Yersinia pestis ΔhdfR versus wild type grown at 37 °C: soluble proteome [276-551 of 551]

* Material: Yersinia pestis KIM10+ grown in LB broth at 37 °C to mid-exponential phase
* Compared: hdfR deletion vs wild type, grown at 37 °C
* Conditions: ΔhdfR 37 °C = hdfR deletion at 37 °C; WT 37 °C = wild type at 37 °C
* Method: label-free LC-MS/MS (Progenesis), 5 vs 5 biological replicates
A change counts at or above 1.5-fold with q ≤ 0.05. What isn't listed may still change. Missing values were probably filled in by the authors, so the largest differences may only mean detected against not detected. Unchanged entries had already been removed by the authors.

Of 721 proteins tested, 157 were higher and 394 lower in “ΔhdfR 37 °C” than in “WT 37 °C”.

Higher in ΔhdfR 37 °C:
gene name	protein id	protein	factor	replicates agreeing	q
y2193	A0A3G5LAV3	Uncharacterized protein	1.6-fold	5/5	0.0003
bglA	Q8D020	6-phospho-beta-glucosidase A	1.6-fold	5/5	0.0001
oppA2	A0A3G5L4Q8	ABC transporter substrate-binding protein	1.6-fold	5/5	0.0003
rnb	Q8ZED8	Exoribonuclease 2	1.6-fold	5/5	0.001
rlmN	Q7CJM9	Dual-specificity RNA methyltransferase RlmN	1.5-fold	5/5	0.001
rpsB	Q8ZH66	Small ribosomal subunit protein uS2	1.5-fold	5/5	0.0006
hupA	A0A5P8YBA9	DNA-binding protein HU-alpha	1.5-fold	5/5	0.003
nuoC	Q7CJ92	NADH-quinone oxidoreductase subunit C/D	1.5-fold	5/5	0.002
y3957	A0A2U2GZI0	OsmC family protein	1.5-fold	5/5	0.005
mukE	Q8D049	Chromosome partition protein MukE	1.5-fold	5/5	0.005
rsgA	Q8ZIX0	Small ribosomal subunit biogenesis GTPase RsgA	1.5-fold	5/5	0.0005
wecB	Q8ZAE3	UDP-N-acetylglucosamine 2-epimerase	1.5-fold	5/5	0.001
sucA	A0A3G5L4K1	2-oxoglutarate dehydrogenase (Decarboxylase component)	1.5-fold	5/5	0.0009
sbcB	Q8D081	Exodeoxyribonuclease I	1.5-fold	5/5	0.002
rplR	Q8ZJ96	Large ribosomal subunit protein uL18	1.5-fold	5/5	0.0003
visC	Q8CZW2	Putative monooxygenase	1.5-fold	5/5	0.007
zapD	Q8ZBH9	Cell division protein ZapD	1.5-fold	5/5	0.004
rpoD	Q8CZR5	RNA polymerase sigma factor RpoD	1.5-fold	5/5	0.0007
glpR1	A0A2U2GXK4	DeoR/GlpR family transcriptional regulator	1.5-fold	5/5	0.001
malK	Q8ZAS8	Maltose/maltodextrin import ATP-binding protein MalK	1.5-fold	5/5	0.002

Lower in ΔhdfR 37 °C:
gene name	accession	protein name	factor	replicates agreeing	q
atpD	Q7CFM8	ATP synthase subunit beta	2.1-fold	5/5	0.0004
glgP	Q8CZK3	Alpha-1,4 glucan phosphorylase	2.1-fold	5/5	0.0001
cpxR	Q8D1S9	Transcriptional regulator in 2-component system	2.1-fold	5/5	8e-06
lsrB	Q74PW2	Autoinducer 2-binding protein LsrB	2.1-fold	5/5	0.002
gloB1	A0A0H2W336	MBL fold metallo-hydrolase	2.1-fold	5/5	8e-05
cafA	A0A3G5L871	Cytoplasmic filament protein	2.1-fold	5/5	0.001
gst3	A0A3G5L899	Glutathione-dependent disulfide-bond oxidoreductase	2.1-fold	5/5	2e-05
araB2	Q8D1N4	Putative carbohydrate kinase	2.1-fold	5/5	0.001
uup3	Q8D068	Putative ATP-binding component of ABC transport system	2.1-fold	5/5	3e-05
relA	A0A3G5LAR3	(P)ppGpp synthetase I (GTP pyrophosphokinase)	2.1-fold	5/5	0.0002
nudK	Q74SF4	GDP-mannose pyrophosphatase	2.1-fold	5/5	0.0001
thrA	Q8CZP2	Bifunctional aspartokinase/homoserine dehydrogenase	2.1-fold	5/5	0.002
asd	A0A3G5KZ08	Aspartate-semialdehyde dehydrogenase	2.1-fold	5/5	1e-05
y1611	Q8D0T6	Putative nucleoside-diphosphate sugar epimerases (SulA family)	2.1-fold	5/5	0.0006
deoC2	Q8ZIQ4	Deoxyribose-phosphate aldolase 2	2.1-fold	5/5	2e-05
argG	Q8ZFV7	Argininosuccinate synthase	2.1-fold	5/5	0.002
qor3	A0A2U2GZD5	Oxidoreductase	2.1-fold	5/5	2e-05
pheA2	Q7CHH5	Secreted chorismate mutase	2.1-fold	5/5	0.002
y1676	A0A3G5L7E1	Putative exported protein	2-fold	5/5	0.001
cinA	Q8D188	Uncharacterized protein (Competence-and mitomycin-induced)	2-fold	5/5	0.0007
pnp	Q0WBF9	Polyribonucleotide nucleotidyltransferase	2-fold	5/5	0.0001
uspE	Q8ZE81	Universal stress protein E	2-fold	5/5	0.0001
nagB	Q8ZDE1	Glucosamine-6-phosphate deaminase	2-fold	5/5	1e-05
ilvD	Q8ZAB3	Dihydroxy-acid dehydratase	2-fold	5/5	2e-05
pfkA	Q8ZJL6	ATP-dependent 6-phosphofructokinase	2-fold	5/5	8e-06
lptA	Q8D1Q7	Lipopolysaccharide export system protein LptA	2-fold	5/5	2e-05
pyrB	Q8ZB39	Aspartate carbamoyltransferase catalytic subunit	2-fold	5/5	0.0001
mlaC	A0A5P8YJX1	Phospholipid-binding protein MlaC	2-fold	5/5	0.0004
fbaA	A0A3G5L3F1	Class II fructose-bisphosphate aldolase	2-fold	5/5	2e-05
y3872	A0A2U2GYI7	Pirin family protein	2-fold	5/5	0.0003
YPO3414	Q8ZBJ5	UPF0231 protein YPO3414/y0772/YP_0271	2-fold	5/5	0.0005
gyrA	A0A3G5L5H2	DNA gyrase subunit A	2-fold	5/5	0.0001
mutT3	Q0WGD8	NTP pyrophosphohydrolases including oxidative damage repair enzymes	2-fold	5/5	0.0001
psaA	P31522	pH 6 antigen	2-fold	5/5	0.001
fruR	A0A5P8YJJ6	Catabolite repressor/activator	2-fold	5/5	2e-05
hldD	Q8ZJN4	ADP-L-glycero-D-manno-heptose-6-epimerase	2-fold	5/5	8e-06
ptsI	A0A3G5L5F3	PEP-protein phosphotransferase system enzyme I	2-fold	5/5	2e-05
y0598	Q8D1E8	HTH tetR-type domain-containing protein	2-fold	5/5	0.0005
YPO2037	Q8ZEW6	Probable phosphatase YPO2037/y2275/YP_1880	2-fold	5/5	0.0007
mnmA	Q8ZFQ5	tRNA-specific 2-thiouridylase MnmA	2-fold	5/5	0.003
fabF4	A0A2S9PBT6	3-oxoacyl-[acyl-carrier-protein] synthase II	2-fold	5/5	0.0003
glnA	Q8CZM5	Glutamine synthetase	2-fold	5/5	7e-05
rpiA1	Q8ZHH8	Ribose-5-phosphate isomerase A 1	2-fold	5/5	0.0001
glgB	Q8ZA75	1,4-alpha-glucan branching enzyme GlgB	2-fold	5/5	0.0007
ilvC	Q8ZAC2	Ketol-acid reductoisomerase (NADP(+))	2-fold	5/5	0.0001
tpiA	Q8ZJK9	Triosephosphate isomerase	2-fold	5/5	6e-05
dkgA	Q8ZI40	Methylglyoxal reductase DkgA	2-fold	5/5	7e-05
speD	Q8ZBJ7	S-adenosylmethionine decarboxylase proenzyme	2-fold	5/5	3e-05
ubiX	Q8D0T8	Flavin prenyltransferase UbiX	2-fold	5/5	0.0005
narP	Q8D0X7	Nitrate/nitrite response regulator	2-fold	5/5	8e-05
rbsK	A0A3G5LG98	Ribokinase	1.9-fold	5/5	0.0008
pdxJ	Q8ZCP4	Pyridoxine 5'-phosphate synthase	1.9-fold	5/5	0.0003
ppiB	A0A3G5L6G0	Peptidyl-prolyl cis-trans isomerase B	1.9-fold	5/5	3e-05
rbsB7	A0A3G5L4X6	LacI family transcriptional regulator	1.9-fold	5/5	0.0002
ribB	Q8ZI56	3,4-dihydroxy-2-butanone 4-phosphate synthase	1.9-fold	5/5	0.0007
rnc	Q8ZD72	Ribonuclease 3	1.9-fold	5/5	0.0002
serA	Q8CZW0	2-oxoglutarate reductase	1.9-fold	5/5	8e-06
malE2	A0A0H2W888	Maltodextrin-binding protein	1.9-fold	5/5	0.0007
deoB	Q8ZIQ3	Phosphopentomutase	1.9-fold	5/5	8e-05
tar2	Q8D126	Methyl-accepting chemotaxis protein	1.9-fold	5/5	0.0004
putA	A0A5P8YEC7	Proline dehydrogenase, P5C dehydrogenase	1.9-fold	5/5	0.002
moeA	A0A3G5L549	Molybdopterin biosynthesis protein	1.9-fold	5/5	5e-05
YPO2055	Q8ZEU8	Probable transcriptional regulatory protein YPO2055/y2255/YP_1898	1.9-fold	5/5	0.002
rplP	Q8ZJA5	Large ribosomal subunit protein uL16	1.9-fold	5/5	1e-05
dAP2	A0A5P8YDJ2	Peptidase	1.9-fold	5/5	0.002
aceB	Q8D1U4	Malate synthase	1.9-fold	5/5	0.0001
rseB	A0A3G5L916	Regulates activity of sigma-E factor	1.9-fold	5/5	0.0001
rplE	Q8ZJA0	Large ribosomal subunit protein uL5	1.9-fold	5/5	0.002
thrB	Q8ZIN5	Homoserine kinase	1.9-fold	5/5	0.0002
rplJ	Q8ZAP3	Large ribosomal subunit protein uL10	1.9-fold	5/5	0.0002
fruB	A0A3G5L2B0	Fused PTS fructose transporter subunit IIA/HPr protein	1.9-fold	5/5	0.0002
mviM4	A0A2S9PM40	Oxidoreductase	1.9-fold	5/5	2e-05
katE	A0A3G5L231	Catalase	1.9-fold	5/5	4e-05
aroC	Q8ZD41	Chorismate synthase	1.9-fold	5/5	4e-05
y2168	A0A3G5L3N6	PrkA family serine protein kinase	1.9-fold	5/5	0.0002
y1625	Q0WDW5	Putative haloacid dehalogenase-like hydrolase	1.9-fold	5/5	0.0005
pepD	A0A3G5LE68	Aminoacyl-histidine dipeptidase	1.9-fold	5/5	8e-06
modA	Q8D002	Molybdate-binding periplasmic protein of molybdate ABC transporter	1.9-fold	5/5	0.0004
holC	Q8D1C1	DNA polymerase III, chi subunit	1.9-fold	5/5	0.0001
glpX	Q8CLW7	Fructose-1,6-bisphosphatase	1.9-fold	5/5	0.0008
def	Q8ZJ79	Peptide deformylase	1.9-fold	5/5	4e-05
y0194	A0A0H2W9I7	Carbon-nitrogen hydrolase family protein	1.9-fold	5/5	2e-05
dsbC	A0A2S9PFA1	Bifunctional protein-disulfide isomerase/oxidoreductase DsbC	1.9-fold	5/5	0.0001
eco	Q8ZGS0	Ecotin	1.9-fold	5/5	0.0002
kbl	Q8CWI4	2-amino-3-ketobutyrate coenzyme A ligase	1.9-fold	5/5	8e-05
glpK	A0A3G5LBL3	Glycerol kinase	1.9-fold	5/5	2e-05
y0700	A0A2U2GY54	Coenzyme F420-dependent N5,N10-methylene tetrahydromethanopterin reductase and related flavin-dependent oxidoreductases	1.9-fold	5/5	0.0007
lexA	Q8ZJ16	LexA repressor	1.9-fold	5/5	0.0005
cmk	Q8ZGB3	Cytidylate kinase	1.9-fold	5/5	0.0005
ybtS	A0A2U2GZT9	Anthranilate synthase	1.9-fold	5/5	0.002
y3913	A0A0H2W0Z5	Putative RNA binding protein, Contains S1 domain	1.9-fold	5/5	0.0003
gst	Q8D0L3	Glutathione S-transferase	1.8-fold	5/5	0.0003
y1940	A0A6B3VCU7	L,D-TPase catalytic domain-containing protein	1.8-fold	5/5	0.0001
YPO3787	Q8ZAL4	Putative carboxymethylenebutenolidase	1.8-fold	5/5	0.0004
era	Q8ZD71	GTPase Era	1.8-fold	5/5	2e-05
ispH	P58680	4-hydroxy-3-methylbut-2-enyl diphosphate reductase	1.8-fold	5/5	2e-05
ahpC	A0A3G5L7I1	Peroxiredoxin C	1.8-fold	5/5	0.0001
rlmE	Q8ZBB5	Ribosomal RNA large subunit methyltransferase E	1.8-fold	5/5	0.0001
lsrF	Q7CG47	3-hydroxy-5-phosphonooxypentane-2,4-dione thiolase	1.8-fold	5/5	0.0005
tdcF5	Q8D1Q3	Putative translation initiation inhibitor	1.8-fold	5/5	0.003
cueO	Q8ZBK0	Multicopper oxidase CueO	1.8-fold	5/5	0.005
prc	Q8D0N7	Carboxy-terminal protease for penicillin-binding protein 3	1.8-fold	5/5	0.0002
cytR	A0A3G5L0Z1	DNA-binding transcriptional regulator CytR	1.8-fold	5/5	0.0003
terD	Q8D1F5	Putative tellurium resistance protein	1.8-fold	5/5	5e-05
surA	Q7CG87	Chaperone SurA	1.8-fold	5/5	0.0002
glgX	Q8ZA76	Glycogen debranching enzyme	1.8-fold	5/5	0.0008
gmk	Q8ZJQ2	Guanylate kinase	1.8-fold	5/5	6e-05
efeO	Q0WFT9	Iron uptake system component EfeO	1.8-fold	5/5	0.003
dapD	Q8ZH69	2,3,4,5-tetrahydropyridine-2,6-dicarboxylate N-succinyltransferase	1.8-fold	5/5	2e-05
gltI	A0A5P8YI89	Amino acid ABC transporter substrate-binding protein	1.8-fold	5/5	0.001
rpsG	Q8ZJB4	Small ribosomal subunit protein uS7	1.8-fold	5/5	4e-05
dppA	A0A3G5KZJ7	ABC transporter substrate-binding protein	1.8-fold	5/5	0.0007
mnmE	Q8Z9U2	tRNA modification GTPase MnmE	1.8-fold	5/5	0.0001
fliY	A0A5P8YEF4	Cystine ABC transporter substrate-binding protein	1.8-fold	5/5	0.0007
pepT	Q8ZFR0	Peptidase T	1.8-fold	5/5	4e-05
ilvE	Q8D1L3	Branched-chain-amino-acid aminotransferase	1.8-fold	5/5	8e-05
kdgR	A0A2U2H1M3	DNA-binding transcriptional regulator KdgR	1.8-fold	5/5	0.002
y2229	Q8D0F9	Putative isomerase	1.8-fold	5/5	0.0001
purF	A0A3G5L8P7	Amidophosphoribosyltransferase	1.8-fold	5/5	0.0001
ybeY	Q8ZDF0	Endoribonuclease YbeY	1.8-fold	5/5	0.004
gltX	Q8ZCK0	Glutamate--tRNA ligase	1.8-fold	5/5	8e-05
terY	A0A2U2GWN9	Putative tellurium resistance protein	1.8-fold	5/5	0.0009
aspS	Q8ZEV0	Aspartate--tRNA ligase	1.7-fold	5/5	3e-05
bglB	A0A0H2W3U3	Glycosyl hydrolase	1.7-fold	5/5	0.002
ftn	Q8D099	Ferritin	1.7-fold	5/5	7e-05
ptsN	Q8D1Q4	Nitrogen regulatory IIA protein	1.7-fold	5/5	0.0005
mfd	A0A2U2GWD1	Transcription-repair coupling factor	1.7-fold	5/5	0.005
y1457	Q8D0X2	Iron-dependent peroxidase, Dyp-type family	1.7-fold	5/5	1e-05
nfuA	Q8ZJI0	Fe/S biogenesis protein NfuA	1.7-fold	5/5	0.0003
rsuA	Q8ZGM2	Ribosomal small subunit pseudouridine synthase A	1.7-fold	5/5	0.002
glyA	Q8ZCR1	Serine hydroxymethyltransferase	1.7-fold	5/5	3e-05
tas4	A0A5P8YD07	NADP(H)-dependent aldo-keto reductase	1.7-fold	5/5	0.0006
aguA	Q8ZHG0	Putative agmatine deiminase	1.7-fold	5/5	0.0002
speE	Q8ZBJ8	Polyamine aminopropyltransferase	1.7-fold	5/5	3e-05
hisF	Q8ZFY0	Imidazole glycerol phosphate synthase subunit HisF	1.7-fold	5/5	0.001
y0910	Q8D182	Putative yhbH sigma 54 modulator	1.7-fold	5/5	0.002
murD	Q8ZIF1	UDP-N-acetylmuramoylalanine--D-glutamate ligase	1.7-fold	5/5	0.0006
gsp	A0A0H2W659	Glutathionylspermidine synthase	1.7-fold	5/5	0.0008
pmbA	A0A3G5L1U9	Metalloprotease PmbA	1.7-fold	5/5	0.0002
y4106	A0A2U2GX88	Ornithine cyclodeaminase family protein	1.7-fold	5/5	0.0006
hemD	A0A3G5L2Z1	Uroporphyrinogen-III synthase	1.7-fold	5/5	0.002
grcA	Q8ZD84	Autonomous glycyl radical cofactor	1.7-fold	5/5	7e-05
y3499	Q0WIZ4	Alcohol dehydrogenase	1.7-fold	5/5	3e-05
prfA	Q8ZEX8	Peptide chain release factor 1	1.7-fold	5/5	4e-05
prfB	Q8ZHK4	Peptide chain release factor 2	1.7-fold	5/5	0.0003
argE	Q8ZA85	Acetylornithine deacetylase	1.7-fold	5/5	0.0001
folC	Q8D0U0	Dihydrofolate synthase/folylpolyglutamate synthase	1.7-fold	5/5	3e-05
kdsB	Q8ZGA4	3-deoxy-manno-octulosonate cytidylyltransferase	1.7-fold	5/5	0.0002
y2166	A0A3G5L720	D-hexose-6-phosphate mutarotase	1.7-fold	5/5	0.0004
ftsK	Q8ZGC7	DNA translocase FtsK	1.7-fold	5/5	0.002
adk	O69172	Adenylate kinase	1.7-fold	5/5	2e-05
clpB	Q74X11	Chaperone protein ClpB	1.7-fold	5/5	0.0002
eda	A0A3G5L3X8	2-keto-3-deoxygluconate 6-phosphate aldolase/2-keto-4-hydroxyglutarate aldolase	1.7-fold	5/5	0.0005
y3802	A0A3G5L913	Glucose-1-phosphatase	1.7-fold	5/5	0.0003
zwf	Q8D0F3	Glucose-6-phosphate 1-dehydrogenase	1.7-fold	5/5	8e-05
gor	Q8CZL0	Glutathione oxidoreductase	1.7-fold	5/5	0.0001
aguB	A0A3G5L304	N-carbamoylputrescine amidase	1.7-fold	5/5	8e-05
cof4	Q8CZG2	Putative haloacid dehalogenase-like hydrolase	1.7-fold	5/5	0.0001
hisG	Q8ZFX4	ATP phosphoribosyltransferase	1.7-fold	5/5	0.002
fkpA	Q8CWG3	Peptidyl-prolyl cis-trans isomerase	1.7-fold	5/5	0.0009
sspA	A0A2U2GZL1	Putative stringent starvation protein A	1.7-fold	5/5	2e-05
sspB	A0A3G5KZ36	ClpXP protease specificity-enhancing factor	1.7-fold	5/5	5e-05
y0392	A0A0H2W793	PEP_hydrolase domain-containing protein	1.7-fold	5/5	0.0003
y0117	A0A3G5KZR1	16S rRNA (Cytidine(1402)-2'-O)-methyltransferase	1.7-fold	5/5	3e-05
sseA	A0A3G5L4I0	3-mercaptopyruvate sulfurtransferase	1.7-fold	5/5	0.004
oppA	A0A3G5L676	Oligopeptide ABC transporter periplasmic binding protein	1.7-fold	5/5	0.004
htpX3	Q8CZV8	Zn-dependent protease with chaperone function	1.7-fold	5/5	0.002
clpP	Q8ZC65	ATP-dependent Clp protease proteolytic subunit	1.7-fold	5/5	0.0007
udk	Q8ZFZ9	Uridine kinase	1.7-fold	5/5	0.0003
arnB	Q93PE0	UDP-4-amino-4-deoxy-L-arabinose--oxoglutarate aminotransferase	1.7-fold	5/5	9e-05
skp	P58607	Chaperone protein Skp	1.7-fold	5/5	0.0008
ldhA	Q8D0K7	Fermentative D-lactate dehydrogenase, NAD-dependent	1.7-fold	5/5	4e-05
mdh	P61892	Malate dehydrogenase	1.6-fold	5/5	0.0001
prkB	Q8CZJ2	Phosphoribulokinase	1.6-fold	5/5	0.001
ghrB	Q0W9V5	Glyoxylate/hydroxypyruvate reductase B	1.6-fold	5/5	0.002
slyD	Q7CFU4	FKBP-type peptidyl-prolyl cis-trans isomerase SlyD	1.6-fold	5/5	0.0008
gmhB	Q8ZH37	D-glycero-beta-D-manno-heptose-1,7-bisphosphate 7-phosphatase	1.6-fold	5/5	0.0009
btuE	A0A3G5L4Z9	Glutathione peroxidase	1.6-fold	5/5	0.0009
ribH	Q8ZC41	6,7-dimethyl-8-ribityllumazine synthase	1.6-fold	5/5	0.0007
y0708	A0A0H2W1S9	N-acetyltransferase	1.6-fold	5/5	0.0001
nagA	A0A3G5L6Q5	N-acetylglucosamine-6-phosphate deacetylase	1.6-fold	5/5	0.0004
dcyD	Q8ZF73	D-cysteine desulfhydrase	1.6-fold	5/5	0.0007
y0123	Q8D1R6	Conserved putative exported protein	1.6-fold	5/5	0.0001
glk	P58619	Glucokinase	1.6-fold	5/5	8e-05
gsrA	A0A0H2W2N9	Global stress requirement protein GsrA	1.6-fold	5/5	0.0002
crp	A0A3G5L8E8	Cyclic AMP receptor protein	1.6-fold	5/5	0.0006
dgt	Q8ZBM5	Deoxyguanosinetriphosphate triphosphohydrolase	1.6-fold	5/5	0.002
fabB	A0A2U2H0K6	3-oxoacyl-[acyl-carrier-protein] synthase I	1.6-fold	5/5	0.0004
tolB	Q8ZGZ1	Tol-Pal system protein TolB	1.6-fold	5/5	0.002
panC	Q8ZBK7	Pantothenate synthetase	1.6-fold	5/5	4e-05
aroE	Q8ZJ74	Shikimate dehydrogenase (NADP(+))	1.6-fold	5/5	0.003
cdd	Q8ZG08	Cytidine deaminase	1.6-fold	5/5	0.002
fabG2	Q0WC85	Putative dehydrogenase	1.6-fold	5/5	0.0003
smpB	Q8ZH14	SsrA-binding protein	1.6-fold	5/5	0.0007
tsaD	Q74RQ9	tRNA N6-adenosine threonylcarbamoyltransferase	1.6-fold	5/5	0.0006
tdh	Q8ZJN2	L-threonine 3-dehydrogenase	1.6-fold	5/5	0.0004
deaD	Q8D1D0	ATP-dependent RNA helicase DeaD	1.6-fold	5/5	0.0002
dsbA	Q9XBV2	Thiol:disulfide interchange protein DsbA	1.6-fold	5/5	0.0008
der	Q8ZCT9	GTPase Der	1.6-fold	5/5	0.002
pepB	P58475	Peptidase B	1.6-fold	5/5	6e-05
glpD	Q8CWG4	Glycerol-3-phosphate dehydrogenase	1.6-fold	5/5	0.002
rpoE	A0A5P8YIJ8	RNA polymerase sigma E factor	1.6-fold	5/5	0.0006
ssb	Q8ZJ06	Single-stranded DNA-binding protein	1.6-fold	5/5	0.0008
gpmB	Q8ZIP0	Probable phosphoglycerate mutase GpmB	1.6-fold	5/5	0.0007
aroE2	Q0WGG7	Putative shikimate 5-dehydrogenase	1.6-fold	5/5	0.0004
msrP	Q8ZAW9	Protein-methionine-sulfoxide reductase catalytic subunit MsrP	1.6-fold	5/5	0.0005
metK	Q8ZHG7	S-adenosylmethionine synthase	1.6-fold	5/5	8e-05
pgi	Q8ZAS2	Glucose-6-phosphate isomerase	1.6-fold	5/5	2e-05
gltD	Q8D1R3	Glutamate synthase, small subunit	1.6-fold	5/5	0.003
glpQ	Q8D1J5	Glycerophosphoryl diester phosphodiesterase	1.6-fold	5/5	0.004
alr	Q8ZJ10	Alanine racemase	1.6-fold	5/5	0.003
rlmH	Q8ZDG3	Ribosomal RNA large subunit methyltransferase H	1.6-fold	5/5	0.003
amn	Q8D0H8	AMP nucleosidase	1.6-fold	5/5	0.002
dusA	Q8ZJ14	tRNA-dihydrouridine(20/20a) synthase	1.6-fold	5/5	0.004
ymt	A0A7D9NJT9	Phospholipase	1.6-fold	5/5	0.0005
thiL	A0A3G5L7E8	Thiamin-monophosphate kinase	1.6-fold	5/5	0.002
iscU	A0A5P8YIA5	Fe-S cluster assembly scaffold IscU	1.6-fold	5/5	0.001
sthA	Q8ZA97	Soluble pyridine nucleotide transhydrogenase	1.6-fold	5/5	0.0006
luxS	Q8ZBU3	S-ribosylhomocysteine lyase	1.6-fold	5/5	0.0001
bcp	Q8D0Y3	Thioredoxin peroxidase	1.6-fold	5/5	0.0001
ppiA	Q8CZJ4	Peptidyl-prolyl cis-trans isomerase	1.6-fold	5/5	0.003
infC	Q8ZDW6	Translation initiation factor IF-3	1.6-fold	5/5	0.0002
trxB	A0A3G5L8N0	Thioredoxin reductase	1.6-fold	5/5	6e-05
leuB	Q8ZIG9	3-isopropylmalate dehydrogenase	1.6-fold	5/5	0.002
hemC	P46355	Porphobilinogen deaminase	1.6-fold	5/5	0.0003
YPO0462	Q8ZIN3	UPF0246 protein YPO0462/y3714/YP_3720	1.6-fold	5/5	0.0006
fpr	A0A3G5L8V2	Ferredoxin--NADP(+) reductase	1.6-fold	5/5	0.0006
y1865	Q8D0N8	GAF domain-containing protein	1.6-fold	5/5	0.0001
rbsD	Q7CLE5	D-ribose pyranase	1.6-fold	5/5	0.002
prfC	Q8ZIR0	Peptide chain release factor 3	1.5-fold	5/5	0.0001
qor2	Q8D0P7	Putative Zinc-binding dehydrogenase	1.5-fold	5/5	0.002
pcm	Q8ZBQ0	Protein-L-isoaspartate O-methyltransferase	1.5-fold	5/5	0.001
tldD	A0A3G5L2I6	Metalloprotease TldD	1.5-fold	5/5	0.0006
thrC	A0A3G5L9Y0	Threonine synthase	1.5-fold	5/5	0.0003
murE	Q8ZIF4	UDP-N-acetylmuramoyl-L-alanyl-D-glutamate--2,6-diaminopimelate ligase	1.5-fold	5/5	0.0001
panB	Q8ZBK8	3-methyl-2-oxobutanoate hydroxymethyltransferase	1.5-fold	5/5	0.005
folD	Q7CJY7	Bifunctional protein FolD	1.5-fold	5/5	0.0003
pyk	A0A3G5L6H7	Pyruvate kinase	1.5-fold	5/5	5e-05
tsf	Q8ZH65	Elongation factor Ts	1.5-fold	5/5	0.0001
pgm	Q8D111	Phosphoglucomutase	1.5-fold	5/5	4e-05
YPO1040	Q74S44	UPF0325 protein YPO1040/y3141/YP_2811	1.5-fold	5/5	0.0005
fur	P33086	Ferric uptake regulation protein	1.5-fold	5/5	0.0009
dnaB	A0A3G5LAB7	Replicative DNA helicase	1.5-fold	5/5	0.001
ugd	Q8D0G7	UDP-glucose 6-dehydrogenase	1.5-fold	5/5	0.0006
accC	A0A3G5KZV7	Acetyl CoA carboxylase, biotin carboxylase subunit	1.5-fold	5/5	0.0002
azoR	Q8ZE60	FMN-dependent NADH:quinone oxidoreductase	1.5-fold	5/5	4e-05
hda	Q8ZCC1	DnaA regulatory inactivator Hda	1.5-fold	5/5	0.009
pyrF	P58644	Orotidine 5'-phosphate decarboxylase	1.5-fold	5/5	0.0005
murI	Q8ZAA2	Glutamate racemase	1.5-fold	5/5	0.001
ubiB	Q8D1H8	Ferrisiderophore reductase	1.5-fold	5/5	0.001
truB	Q8ZBC4	tRNA pseudouridine synthase B	1.5-fold	5/5	0.0005
guaA	Q8ZCU4	GMP synthase [glutamine-hydrolyzing]	1.5-fold	5/5	3e-05
YPO3839	Q8ZAG3	UPF0261 protein YPO3839/y0391/YP_3209	1.5-fold	5/5	6e-05
cof3	Q8D1J6	Putative haloacid dehalogenase-like hydrolase	1.5-fold	5/5	0.0008
ispG	P58672	4-hydroxy-3-methylbut-2-en-1-yl diphosphate synthase (flavodoxin)	1.5-fold	5/5	4e-05
tpx	Q8ZE42	Thiol peroxidase	1.5-fold	5/5	0.0008